## Polar and redox metabolites in mouse kidney tissue extracted in a methanol–ascorbate buffer

Kidneys from C57BL/6 mice were flash frozen, and small chunks were homogenised on ice in a chilled buffer of 80% methanol with ammonium acetate. Sodium ascorbate was added to that buffer as an antioxidant. The extracts were analysed by HILIC LC-MS as part of an effort to preserve and measure redox-sensitive metabolites such as glutathione and the NAD(P) nucleotides.

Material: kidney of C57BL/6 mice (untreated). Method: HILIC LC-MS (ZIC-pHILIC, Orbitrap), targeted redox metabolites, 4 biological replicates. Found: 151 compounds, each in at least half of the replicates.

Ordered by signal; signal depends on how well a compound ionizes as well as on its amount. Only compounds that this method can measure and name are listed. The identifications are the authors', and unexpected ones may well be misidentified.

| compound | found in |
| --- | --- |
| Glycerophosphocholine | 4/4 |
| Betaine | 4/4 |
| Carnitine | 4/4 |
| Creatine | 4/4 |
| Phosphocholine | 4/4 |
| Lactic acid | 4/4 |
| CAR 2:0 | 4/4 |
| Nicotinamide | 4/4 |
| Hypoxanthine | 4/4 |
| Taurine | 4/4 |
| Glutamine | 4/4 |
| Glutamic acid | 4/4 |
| Inosine | 4/4 |
| Proline | 4/4 |
| 2-Hydroxyglutaric acid | 4/4 |
| Guanidoacetic acid | 4/4 |
| Arginine | 4/4 |
| Glutathione | 4/4 |
| Histidine | 4/4 |
| Itaconic acid | 4/4 |
| Phenylalanine | 4/4 |
| NAD+ | 4/4 |
| CAR 4:0 | 4/4 |
| Adenine | 4/4 |
| Aspartic acid | 4/4 |
| AMP | 4/4 |
| Pantothenic acid | 4/4 |
| Leucine | 4/4 |
| CAR 3:0 | 4/4 |
| Alanine | 4/4 |
| Palmitic acid | 4/4 |
| Creatinine | 4/4 |
| Malic acid | 4/4 |
| Phosphoethanolamine | 4/4 |
| S-Adenosylmethionine | 4/4 |
| S-Adenosylhomocysteine | 4/4 |
| Methionine | 4/4 |
| Succinic acid | 4/4 |
| Tyrosine | 4/4 |
| Xanthine | 4/4 |
| Lysine | 4/4 |
| Anserine | 4/4 |
| Uracil | 4/4 |
| Citric acid | 4/4 |
| Valine | 4/4 |
| Tryptophan | 4/4 |
| Cystine | 4/4 |
| IMP | 4/4 |
| Glycerol 3-phosphate | 4/4 |
| Threonine | 4/4 |
| Choline | 4/4 |
| Isoleucine | 4/4 |
| Adenosine | 4/4 |
| CAR 5:0 | 4/4 |
| 3-Hydroxybutyric acid | 4/4 |
| Guanosine | 4/4 |
| Uric acid | 4/4 |
| Asymmetric dimethylarginine | 4/4 |
| Glycine | 4/4 |
| N-Acetylglutamine | 4/4 |
| Cysteinylglycine | 4/4 |
| Carnosine | 4/4 |
| Citrulline | 4/4 |
| ADP | 4/4 |
| Pipecolic acid | 4/4 |
| GMP | 4/4 |
| UDP-N-acetylglucosamine | 4/4 |
| Glyceric acid | 4/4 |
| NADP+ | 4/4 |
| Hypotaurine | 4/4 |
| Dimethylglycine | 4/4 |
| Glucose | 4/4 |
| N2-Acetyllysine | 4/4 |
| 2-Hydroxybutyric acid | 4/4 |
| cis-Aconitic acid | 4/4 |
| Glutathione disulfide | 4/4 |
| GABA | 4/4 |
| 3-Phosphoglyceric acid | 4/4 |
| UDP | 4/4 |
| UMP | 4/4 |
| Argininosuccinic acid | 4/4 |
| beta-Alanine | 4/4 |
| UDP-hexose | 4/4 |
| gamma-Glutamylalanine | 4/4 |
| Homocitrulline | 4/4 |
| Coenzyme A | 4/4 |
| 3-Ureidopropionic acid | 4/4 |
| Serine | 4/4 |
| 2-Oxoglutaric acid | 4/4 |
| Fumaric acid | 4/4 |
| Ornithine | 4/4 |
| 2-Aminoadipic acid | 4/4 |
| Asparagine | 4/4 |
| Cytidine | 4/4 |
| Guanine | 4/4 |
| Methionine sulfoxide | 4/4 |
| NADH | 4/4 |
| Urocanic acid | 4/4 |
| 2-Aminobutyric acid | 4/4 |
| Saccharopine | 4/4 |
| Uridine | 4/4 |
| Cystathionine | 4/4 |
| Phosphoenolpyruvic acid | 4/4 |
| Pyruvic acid | 4/4 |
| Cytosine | 4/4 |
| 4-Aminobenzoic acid | 4/4 |
| DHAP | 4/4 |
| N-Formylmethionine | 4/4 |
| N-Acetylserine | 4/4 |
| Hydroxyproline or 5-Aminolevulinic acid | 4/4 |
| Sedoheptulose 7-phosphate | 4/4 |
| Fructose 6-phosphate or Glucose 1-phosphate | 4/4 |
| Phosphocreatine | 4/4 |
| Acetyl-CoA | 4/4 |
| N-Acetylglutamic acid | 4/4 |
| Lipoic acid | 4/4 |
| Trimethyllysine or Ribose 1-phosphate or Pentose phosphate | 4/4 |
| 5'-Methylthioadenosine | 4/4 |
| Orotic acid | 4/4 |
| Pseudouridine | 4/4 |
| N-Acetylcysteine | 4/4 |
| ATP | 4/4 |
| CMP | 4/4 |
| GDP | 4/4 |
| Acetoacetic acid | 4/4 |
| Xanthosine | 4/4 |
| N-Acetylaspartic acid | 4/4 |
| N-Acetylmethionine | 4/4 |
| Sarcosine | 4/4 |
| Fructose 1,6-bisphosphate | 4/4 |
| S-Methylcysteine | 4/4 |
| cAMP | 4/4 |
| Deoxycytidine | 4/4 |
| N-Acetylphenylalanine | 4/4 |
| Glucose 6-phosphate | 4/4 |
| Pyridoxal | 4/4 |
| Kynurenic acid | 4/4 |
| 3-Methyl-2-oxovaleric acid | 4/4 |
| 2,3-Bisphosphoglyceric acid | 4/4 |
| AICAR | 4/4 |
| Kynurenine | 4/4 |
| 6-Phosphogluconic acid | 4/4 |
| N-Acetylornithine | 2/4 |
| Thymidine | 4/4 |
| Biotin | 4/4 |
| GTP | 4/4 |
| CDP | 4/4 |
| Carbamoylaspartic acid | 3/4 |
| dTTP | 3/4 |
| UTP | 3/4 |
| Glycineamide ribonucleotide | 3/4 |

Glycerophosphocholine leads the list, followed by ascorbic acid (which was added to the extraction buffer) and betaine. Glycerophosphocholine and betaine are organic osmolytes that accumulate in the renal medulla. Carnitine and creatine come next. The purine breakdown products hypoxanthine and inosine rank well above AMP and ADP, and ATP sits far down the list. This pattern suggests some post-collection nucleotide degradation and should be kept in mind when reading energy-charge metabolites.